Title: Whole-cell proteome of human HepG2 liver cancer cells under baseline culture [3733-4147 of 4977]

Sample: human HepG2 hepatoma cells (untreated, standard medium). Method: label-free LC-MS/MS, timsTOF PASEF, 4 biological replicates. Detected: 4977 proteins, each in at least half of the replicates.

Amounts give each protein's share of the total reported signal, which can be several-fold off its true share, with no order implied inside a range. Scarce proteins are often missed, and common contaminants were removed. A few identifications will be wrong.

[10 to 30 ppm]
gene,protein_name
AAMDC,Mth938 domain-containing protein
ABCA1,Phospholipid-transporting ATPase ABCA1
ABCB4,Phosphatidylcholine translocator ABCB4
ABCD1,ATP-binding cassette sub-family D member 1
ABR,Active breakpoint cluster region-related protein
ACACB,Acetyl-CoA carboxylase 2
ACBD5,Acyl-CoA-binding domain-containing protein 5
ACOX2,Peroxisomal acyl-coenzyme A oxidase 2
ACOX3,Peroxisomal acyl-coenzyme A oxidase 3
AKAP17A,A-kinase anchor protein 17A
AKT1,RAC-alpha serine/threonine-protein kinase
AKTIP,AKT-interacting protein
ALG13,UDP-N-acetylglucosamine transferase subunit ALG13
AMACR,Alpha-methylacyl-CoA racemase
ANKRD39,Ankyrin repeat domain-containing protein 39
ANKRD40,Ankyrin repeat domain-containing protein 40
ARF5,ADP-ribosylation factor 5
ARFGEF1,Brefeldin A-inhibited guanine nucleotide-exchange protein 1
ARFRP1,ADP-ribosylation factor-related protein 1
ARHGAP5,Rho GTPase-activating protein 5
ARHGEF40,Rho guanine nucleotide exchange factor 40
ARMC8,Armadillo repeat-containing protein 8
ASF1B,Histone chaperone ASF1B
ATG13,Autophagy-related protein 13
ATG16L1,Autophagy-related protein 16-1
ATPAF1,ATP synthase mitochondrial F1 complex assembly factor 1
ATRN,Attractin
ATRX,Transcriptional regulator ATRX
AURKB,Aurora kinase B
B2M,Beta-2-microglobulin
B4GALT1,"Beta-1,4-galactosyltransferase 1"
BAIAP2L1,BAR/IMD domain-containing adapter protein 2-like 1
BCKDK,Branched-chain alpha-ketoacid dehydrogenase kinase
BCL10,B-cell lymphoma/leukemia 10
BCL2L13,Bcl-2-like protein 13
BCS1L,Mitochondrial chaperone BCS1
BLOC1S6,Biogenesis of lysosome-related organelles complex 1 subunit 6
BNIP1,Vesicle transport protein SEC20
BPIFB2,BPI fold-containing family B member 2
BRAT1,Integrator complex assembly factor BRAT1
BTAF1,TATA-binding protein-associated factor 172
C17orf75,Protein Njmu-R1
C2,Complement C2
C4A,Complement C4-A
C6orf120,UPF0669 protein C6orf120
CAAP1,Caspase activity and apoptosis inhibitor 1
CADM4,Cell adhesion molecule 4
CAPN7,Calpain-7
CASP2,Caspase-2
CBR4,3-oxoacyl-[acyl-carrier-protein] reductase
CCDC174,Coiled-coil domain-containing protein 174
CCDC32,Coiled-coil domain-containing protein 32
CCDC88A,Girdin
CCDC9,Coiled-coil domain-containing protein 9
CCNK,Cyclin-K
CD74,HLA class II histocompatibility antigen gamma chain
CDH1,Cadherin-1
CDKAL1,Threonylcarbamoyladenosine tRNA methylthiotransferase
CEP85,Centrosomal protein of 85 kDa
CFAP298,Cilia- and flagella-associated protein 298
CHAC2,Glutathione-specific gamma-glutamylcyclotransferase 2
CHAMP1,Chromosome alignment-maintaining phosphoprotein 1
CHD1L,Chromodomain-helicase-DNA-binding protein 1-like
CHD5,Chromodomain-helicase-DNA-binding protein 5
CHEK1,Serine/threonine-protein kinase Chk1
CHID1,Chitinase domain-containing protein 1
CHKA,Choline kinase alpha
CNOT10,CCR4-NOT transcription complex subunit 10
CNOT11,CCR4-NOT transcription complex subunit 11
CNOT7,CCR4-NOT transcription complex subunit 7
COG7,Conserved oligomeric Golgi complex subunit 7
COL11A2,Collagen alpha-2(XI) chain
COMMD3,COMM domain-containing protein 3
COMMD5,COMM domain-containing protein 5
COMMD6,COMM domain-containing protein 6
CPSF4,Cleavage and polyadenylation specificity factor subunit 4
CPT1A,"Carnitine O-palmitoyltransferase 1, liver isoform"
CRLF3,Cytokine receptor-like factor 3
CSNK1A1,Casein kinase I isoform alpha
CSTF2T,Cleavage stimulation factor subunit 2 tau variant
CTSH,Pro-cathepsin H
CTU2,Cytoplasmic tRNA 2-thiolation protein 2
CUSTOS,Protein CUSTOS
CWC22,Pre-mRNA-splicing factor CWC22 homolog
DAXX,Death domain-associated protein 6
DBT,"Lipoamide acyltransferase component of branched-chain alpha-keto acid dehydrogenase complex, mitochondrial"
DCAF1,DDB1- and CUL4-associated factor 1
DCAF16,DDB1- and CUL4-associated factor 16
DCBLD1,"Discoidin, CUB and LCCL domain-containing protein 1"
DCBLD2,"Discoidin, CUB and LCCL domain-containing protein 2"
DCP1B,mRNA-decapping enzyme 1B
DDX28,Probable ATP-dependent RNA helicase DDX28
DHX37,Probable ATP-dependent RNA helicase DHX37
DHX40,Probable ATP-dependent RNA helicase DHX40
DHX8,ATP-dependent RNA helicase DHX8
DICER1,Endoribonuclease Dicer
DIMT1,Dimethyladenosine transferase
DMTN,Dematin
DNAH11,Dynein axonemal heavy chain 11
DNAJC13,DnaJ homolog subfamily C member 13
DPEP1,Dipeptidase 1
DPF2,Zinc finger protein ubi-d4
DTNA,Dystrobrevin alpha
EBAG9,Receptor-binding cancer antigen expressed on SiSo cells
EEF1A2,Elongation factor 1-alpha 2
EFHD2,EF-hand domain-containing protein D2
EGFR,Epidermal growth factor receptor
EMC3,ER membrane protein complex subunit 3
ENDOD1,Endonuclease domain-containing 1 protein
ENDOG,"Endonuclease G, mitochondrial"
ENSA,Alpha-endosulfine
ENTPD6,Ectonucleoside triphosphate diphosphohydrolase 6
EPHB4,Ephrin type-B receptor 4
ERBB3,Receptor tyrosine-protein kinase erbB-3
ERCC3,General transcription and DNA repair factor IIH helicase/translocase subunit XPB
ERGIC2,Endoplasmic reticulum-Golgi intermediate compartment protein 2
EXOC7,Exocyst complex component 7
FAM114A2,Protein FAM114A2
FAM118A,Protein FAM118A
FAM118B,Protein FAM118B
FAM83G,Protein FAM83G
FEZ2,Fasciculation and elongation protein zeta-2
FHL3,Four and a half LIM domains protein 3
FHOD1,FH1/FH2 domain-containing protein 1
FKBP11,Peptidyl-prolyl cis-trans isomerase FKBP11
FLAD1,FAD synthase
FNBP1,Formin-binding protein 1
FNBP4,Formin-binding protein 4
FPGS,"Folylpolyglutamate synthase, mitochondrial"
GABARAPL2,Gamma-aminobutyric acid receptor-associated protein-like 2
GALNT1,Polypeptide N-acetylgalactosaminyltransferase 1
GALNT4,Polypeptide N-acetylgalactosaminyltransferase 4
GAN,Gigaxonin
GATAD2B,Transcriptional repressor p66-beta
GEMIN7,Gem-associated protein 7
GIT2,ARF GTPase-activating protein GIT2
GMNN,Geminin
GNE,Bifunctional UDP-N-acetylglucosamine 2-epimerase/N-acetylmannosamine kinase
GNPAT,Dihydroxyacetone phosphate acyltransferase
GOLPH3L,Golgi phosphoprotein 3-like
GPD1L,Glycerol-3-phosphate dehydrogenase 1-like protein
GRK6,G protein-coupled receptor kinase 6
GSTM4,Glutathione S-transferase Mu 4
GTPBP10,GTP-binding protein 10
GTSE1,G2 and S phase-expressed protein 1
HABP4,Intracellular hyaluronan-binding protein 4
HARS2,"Histidine--tRNA ligase, mitochondrial"
HAUS1,HAUS augmin-like complex subunit 1
HAUS3,HAUS augmin-like complex subunit 3
HAUS6,HAUS augmin-like complex subunit 6
HDAC4,Histone deacetylase 4
HEATR6,HEAT repeat-containing protein 6
HMGCS2,"Hydroxymethylglutaryl-CoA synthase, mitochondrial"
HMMR,Hyaluronan mediated motility receptor
HPF1,Histone PARylation factor 1
HSD17B7,3-keto-steroid reductase/17-beta-hydroxysteroid dehydrogenase 7
HSPA12A,Heat shock 70 kDa protein 12A
IDH3G,"Isocitrate dehydrogenase [NAD] subunit gamma, mitochondrial"
IER3IP1,Immediate early response 3-interacting protein 1
IFI35,Interferon-induced 35 kDa protein
INTS13,Integrator complex subunit 13
ITM2B,Integral membrane protein 2B
KANK4,KN motif and ankyrin repeat domain-containing protein 4
KDM2A,Lysine-specific demethylase 2A
KLHDC4,Kelch domain-containing protein 4
KMT2C,Histone-lysine N-methyltransferase 2C
L3HYPDH,Trans-3-hydroxy-L-proline dehydratase
LAGE3,EKC/KEOPS complex subunit LAGE3
LAMC3,Laminin subunit gamma-3
LARP1B,La-related protein 1B
LCLAT1,Lysocardiolipin acyltransferase 1
LEMD2,LEM domain-containing protein 2
LGALS8,Galectin-8
LIG3,DNA ligase 3
LIMS1,LIM and senescent cell antigen-like-containing domain protein 1
LLGL2,LLGL scribble cell polarity complex component 2
LRRC40,Leucine-rich repeat-containing protein 40
LRRFIP2,Leucine-rich repeat flightless-interacting protein 2
LSG1,Large subunit GTPase 1 homolog
LTN1,E3 ubiquitin-protein ligase listerin
LUZP1,Leucine zipper protein 1
LYPLAL1,Lysophospholipase-like protein 1
LYRM4,LYR motif-containing protein 4
MAD2L1BP,MAD2L1-binding protein
MAEA,E3 ubiquitin-protein transferase MAEA
MAL2,Protein MAL2
MAN1B1,"Endoplasmic reticulum mannosyl-oligosaccharide 1,2-alpha-mannosidase"
MAOA,Amine oxidase [flavin-containing] A
MAPK9,Mitogen-activated protein kinase 9
MAPKAPK3,MAP kinase-activated protein kinase 3
MBNL1,Muscleblind-like protein 1
MEAF6,Chromatin modification-related protein MEAF6
MED29,Mediator of RNA polymerase II transcription subunit 29
MET,Hepatocyte growth factor receptor
METTL17,"Ribosome assembly protein METTL17, mitochondrial"
MFN1,Mitofusin-1
Mgu,Uroporphyrinogen-III synthase
MIF4GD,MIF4G domain-containing protein
MLH1,DNA mismatch repair protein Mlh1
MLLT1,Protein ENL
MMP15,Matrix metalloproteinase-15
MPP1,55 kDa erythrocyte membrane protein
MPP7,MAGUK p55 subfamily member 7
MRM1,"rRNA methyltransferase 1, mitochondrial"
MRPL33,Large ribosomal subunit protein bL33m
MRPL35,Large ribosomal subunit protein bL35m
MRPL52,Large ribosomal subunit protein mL52
MRPS33,Small ribosomal subunit protein mS33
MTCH1,Mitochondrial carrier homolog 1
MTRR,Methionine synthase reductase
MYO18A,Unconventional myosin-XVIIIa
MYO5B,Unconventional myosin-Vb
MYORG,Myogenesis-regulating glycosidase
NAA35,"N-alpha-acetyltransferase 35, NatC auxiliary subunit"
NACC1,Nucleus accumbens-associated protein 1
NADSYN1,Glutamine-dependent NAD(+) synthetase
NAGA,Alpha-N-acetylgalactosaminidase
NARS2,Asparaginyl-tRNA synthetase
NAXD,ATP-dependent (S)-NAD(P)H-hydrate dehydratase
NCK1,SH2/SH3 adapter protein NCK1
NCOA3,Nuclear receptor coactivator 3
NDE1,Nuclear distribution protein nudE homolog 1
NDUFA3,NADH dehydrogenase [ubiquinone] 1 alpha subcomplex subunit 3
NDUFAF5,"Arginine-hydroxylase NDUFAF5, mitochondrial"
NDUFB11,"NADH dehydrogenase [ubiquinone] 1 beta subcomplex subunit 11, mitochondrial"
NDUFB3,NADH dehydrogenase [ubiquinone] 1 beta subcomplex subunit 3
NEDD4L,E3 ubiquitin-protein ligase NEDD4-like
NES,Nestin
NFAT5,Nuclear factor of activated T-cells 5
NGEF,Ephexin-1
NHSL1,NHS-like protein 1
NID1,Nidogen-1
NIPSNAP3A,Protein NipSnap homolog 3A
NME2P1,Putative nucleoside diphosphate kinase
NMNAT1,Nicotinamide/nicotinic acid mononucleotide adenylyltransferase 1
NOC3L,Nucleolar complex protein 3 homolog
NOL9,Polynucleotide 5'-hydroxyl-kinase NOL9
NOP10,H/ACA ribonucleoprotein complex subunit 3
NOPCHAP1,NOP protein chaperone 1
NR2C2AP,Nuclear receptor 2C2-associated protein
NSUN6,tRNA (cytosine(72)-C(5))-methyltransferase NSUN6
NT5DC3,5'-nucleotidase domain-containing protein 3
NT5E,5'-nucleotidase
NTAN1,Protein N-terminal asparagine amidohydrolase
NUDT4,Diphosphoinositol polyphosphate phosphohydrolase 2
OSBPL11,Oxysterol-binding protein-related protein 11
OSBPL2,Oxysterol-binding protein-related protein 2
OTUD6B,Deubiquitinase OTUD6B
P3H4,Endoplasmic reticulum protein SC65
PALS2,Protein PALS2
PBXIP1,Pre-B-cell leukemia transcription factor-interacting protein 1
PDPK1,3-phosphoinositide-dependent protein kinase 1
PDSS2,All trans-polyprenyl-diphosphate synthase PDSS2
PET117,"Protein PET117 homolog, mitochondrial"
PEX3,Peroxisomal biogenesis factor 3
PEX5,Peroxisomal targeting signal 1 receptor
PGPEP1,Pyroglutamyl-peptidase 1
PHF6,PHD finger protein 6
PHKB,Phosphorylase b kinase regulatory subunit beta
PI4K2B,Phosphatidylinositol 4-kinase type 2-beta
PIPSL,Putative PIP5K1A and PSMD4-like protein
PITHD1,PITH domain-containing protein 1
PKN2,Serine/threonine-protein kinase N2
PLA2G15,Lysosomal phospholipase A and acyltransferase
PLBD2,Putative phospholipase B-like 2
POGZ,Pogo transposable element with ZNF domain
POLD3,DNA polymerase delta subunit 3
POLR1E,DNA-directed RNA polymerase I subunit RPA49
POLR2M,DNA-directed RNA polymerase II subunit GRINL1A
POLR3K,DNA-directed RNA polymerase III subunit RPC10
POMP,Proteasome maturation protein
PPIL2,RING-type E3 ubiquitin-protein ligase PPIL2
PPOX,Protoporphyrinogen oxidase
PPP1R21,Protein phosphatase 1 regulatory subunit 21
PPP1R3E,Protein phosphatase 1 regulatory subunit 3E
PPP4R3B,Serine/threonine-protein phosphatase 4 regulatory subunit 3B
PRIM1,DNA primase small subunit
PRIM2,DNA primase large subunit
PRKAB1,5'-AMP-activated protein kinase subunit beta-1
PRKAG1,5'-AMP-activated protein kinase subunit gamma-1
PRKCD,Protein kinase C delta type
PRKCI,Protein kinase C iota type
PRMT7,Protein arginine N-methyltransferase 7
PRXL2B,Prostamide/prostaglandin F synthase
PTDSS2,Phosphatidylserine synthase 2
PTP4A1,Protein tyrosine phosphatase type IVA 1
PTPN2,Tyrosine-protein phosphatase non-receptor type 2
PYGO2,Pygopus homolog 2
RAB11FIP5,Rab11 family-interacting protein 5
RAB23,Ras-related protein Rab-23
RAB43,Ras-related protein Rab-43
RANBP6,Ran-binding protein 6
RASSF4,Ras association domain-containing protein 4
RBBP5,Retinoblastoma-binding protein 5
RBCK1,RanBP-type and C3HC4-type zinc finger-containing protein 1
RBFOX2,RNA binding protein fox-1 homolog 2
RBKS,Ribokinase
RBM12B,RNA-binding protein 12B
RBM34,RNA-binding protein 34
RBM4B,RNA-binding protein 4B
RBM5,RNA-binding protein 5
RBM6,RNA-binding protein 6
RBM7,RNA-binding protein 7
RBP1,Retinol-binding protein 1
RCCD1,RCC1 domain-containing protein 1
REEP5,Receptor expression-enhancing protein 5
REPS1,RalBP1-associated Eps domain-containing protein 1
RHEB,GTP-binding protein Rheb
RIMOC1,RAB7A-interacting MON1-CCZ1 complex subunit 1
RIOK2,Serine/threonine-protein kinase RIO2
RIPK1,Receptor-interacting serine/threonine-protein kinase 1
RIPK2,Receptor-interacting serine/threonine-protein kinase 2
RMI2,RecQ-mediated genome instability protein 2
RNF126,E3 ubiquitin-protein ligase RNF126
RPAP1,RNA polymerase II-associated protein 1
RPRD2,Regulation of nuclear pre-mRNA domain-containing protein 2
RPUSD3,Mitochondrial mRNA pseudouridine synthase RPUSD3
RRM2B,Ribonucleoside-diphosphate reductase subunit M2 B
RWDD4,RWD domain-containing protein 4
SAAL1,Protein SAAL1
SAC3D1,SAC3 domain-containing protein 1
SAMM50,Sorting and assembly machinery component 50 homolog
SBNO1,Protein strawberry notch homolog 1
SCAF4,SR-related and CTD-associated factor 4
SCPEP1,Retinoid-inducible serine carboxypeptidase
SDAD1,Protein SDA1 homolog
SDHAF2,"Succinate dehydrogenase assembly factor 2, mitochondrial"
SEMA4C,Semaphorin-4C
SEPTIN10,Septin-10
SERPINA3,Alpha-1-antichymotrypsin
SFSWAP,"Splicing factor, suppressor of white-apricot homolog"
SFXN4,Sideroflexin-4
SH3KBP1,SH3 domain-containing kinase-binding protein 1
SHARPIN,Sharpin
SHROOM1,Protein Shroom1
SLC12A7,Solute carrier family 12 member 7
SLC12A9,Solute carrier family 12 member 9
SLC20A2,Sodium-dependent phosphate transporter 2
SLC26A6,Solute carrier family 26 member 6
SLC4A7,Sodium bicarbonate cotransporter 3
SLX9,Ribosome biogenesis protein SLX9 homolog
SMARCA4,SWI/SNF-related matrix-associated actin-dependent regulator of chromatin subfamily A member 4
SMARCB1,SWI/SNF-related matrix-associated actin-dependent regulator of chromatin subfamily B member 1
SMARCC2,SWI/SNF complex subunit SMARCC2
SNX15,Sorting nexin-15
SNX8,Sorting nexin-8
SORBS2,Sorbin and SH3 domain-containing protein 2
SP1,Transcription factor Sp1
SP100,Nuclear autoantigen Sp-100
SPAG5,Sperm-associated antigen 5
SPDL1,Protein Spindly
SPG21,Maspardin
SPTA1,"Spectrin alpha chain, erythrocytic 1"
SRPK2,SRSF protein kinase 2
SSNA1,Microtubule nucleation factor SSNA1
STAT5B,Signal transducer and activator of transcription 5B
STX16,Syntaxin-16
SURF1,Surfeit locus protein 1
SUZ12,Polycomb protein SUZ12
SVIL,Supervillin
TAF4,Transcription initiation factor TFIID subunit 4
TANGO6,Transport and Golgi organization protein 6 homolog
TATDN1,Deoxyribonuclease TATDN1
TENT4B,Terminal nucleotidyltransferase 4B
TFDP1,Transcription factor Dp-1
TFPI,Tissue factor pathway inhibitor
TGFBI,Transforming growth factor-beta-induced protein ig-h3
TIMM8A,Mitochondrial import inner membrane translocase subunit Tim8 A
TIMMDC1,"Complex I assembly factor TIMMDC1, mitochondrial"
TJAP1,Tight junction-associated protein 1
TMBIM1,Protein lifeguard 3
TMEM33,Transmembrane protein 33
TNFAIP8,Tumor necrosis factor alpha-induced protein 8
TNKS1BP1,182 kDa tankyrase-1-binding protein
TOMM7,Mitochondrial import receptor subunit TOM7 homolog
TOR1AIP2,"Torsin-1A-interacting protein 2, isoform IFRG15"
TOX4,TOX high mobility group box family member 4
TRAPPC2L,Trafficking protein particle complex subunit 2-like protein
TRIM56,E3 ubiquitin-protein ligase TRIM56
TRIP12,E3 ubiquitin-protein ligase TRIP12
TRMT2A,tRNA (uracil-5-)-methyltransferase homolog A
TRMT61B,"tRNA (adenine(58)-N(1))-methyltransferase, mitochondrial"
TSEN34,tRNA-splicing endonuclease subunit Sen34
TUBGCP2,Gamma-tubulin complex component 2
TUBGCP3,Gamma-tubulin complex component 3
TUSC2,Tumor suppressor candidate 2
TUT7,Terminal uridylyltransferase 7
TXNDC15,Thioredoxin domain-containing protein 15
TYMP,Thymidine phosphorylase
UBE2F,NEDD8-conjugating enzyme UBE2F
UPF2,Regulator of nonsense transcripts 2
UQCC1,Ubiquinol-cytochrome c reductase complex assembly factor 1
URI1,Unconventional prefoldin RPB5 interactor 1
USP4,Ubiquitin carboxyl-terminal hydrolase 4
UTP3,Something about silencing protein 10
VAMP2,Vesicle-associated membrane protein 2
VCPIP1,Deubiquitinating protein VCPIP1
VPS18,Vacuolar protein sorting-associated protein 18 homolog
VPS51,Vacuolar protein sorting-associated protein 51 homolog
VPS52,Vacuolar protein sorting-associated protein 52 homolog
VPS53,Vacuolar protein sorting-associated protein 53 homolog
VRK2,Serine/threonine-protein kinase VRK2
WAPL,Wings apart-like protein homolog
WDCP,WD repeat and coiled-coil-containing protein
WDR44,WD repeat-containing protein 44
WDR48,WD repeat-containing protein 48
WDR90,WD repeat-containing protein 90
XIAP,E3 ubiquitin-protein ligase XIAP
YIF1A,Protein YIF1A
ZBTB21,Zinc finger and BTB domain-containing protein 21
ZFAND2B,AN1-type zinc finger protein 2B
ZMYND8,MYND-type zinc finger-containing chromatin reader ZMYND8
ZNF330,Zinc finger protein 330
ZNG1B,Zinc-regulated GTPase metalloprotein activator 1B
ZNHIT6,Box C/D snoRNA protein 1